A0A287T4T0 (Uncharacterized protein) in Hordeum vulgare

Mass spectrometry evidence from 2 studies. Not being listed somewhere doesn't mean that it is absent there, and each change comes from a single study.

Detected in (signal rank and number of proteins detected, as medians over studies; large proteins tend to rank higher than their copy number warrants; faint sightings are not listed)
- root tip [no. 720 of 3900 (1 study)]
- root [no. 730 of 1900 (1 study)]
- shoot [no. 950 of 1800 (1 study)]

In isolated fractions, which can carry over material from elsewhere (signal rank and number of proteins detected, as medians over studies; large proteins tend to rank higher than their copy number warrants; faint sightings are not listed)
- root tip, chromosomes [no. 920 of 3400 (1 study)]